Title: Rattus norvegicus Tymp (Thymidine phosphorylase)

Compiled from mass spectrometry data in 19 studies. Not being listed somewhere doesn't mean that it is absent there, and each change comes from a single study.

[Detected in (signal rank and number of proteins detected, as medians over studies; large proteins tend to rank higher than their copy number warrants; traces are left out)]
liver; rank 1200 of 3300 (13 studies, middle half 850 to 1600)
frontal cortex; rank 1900 of 4800 (1 study)
primary hepatocytes; rank 1400 of 2200 (1 study)
atrial cardiomyocytes; rank 2200 of 4400 (1 study)
kidney; rank 3000 of 5100 (1 study)
bone marrow mesenchymal stromal cells; rank 4000 of 7300 (1 study)
neurointermediate lobe of pituitary; rank 4000 of 6800 (1 study)

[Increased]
pregnancy (day 18 of gestation) vs non-pregnant [liver of adult female Wistar rats]: 1.9-fold (n=7)
ZSF1 obese HFpEF vs WKY control [liver of rats]: 1.8-fold (n=5)

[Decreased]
high-dose disulfiram vs control diet [liver of adult male Sprague-Dawley rats fed a standard diet]: 1.5-fold (n=8)

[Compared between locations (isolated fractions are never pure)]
brain vs liver [Rattus norvegicus]: quantified only in liver (n=3)
kidney vs liver [Rattus norvegicus]: quantified only in liver (n=3)
testis vs liver, both fresh frozen [Rattus norvegicus]: 1.6-fold lower (n=4)
testis vs liver [Rattus norvegicus]: quantified only in liver (n=3)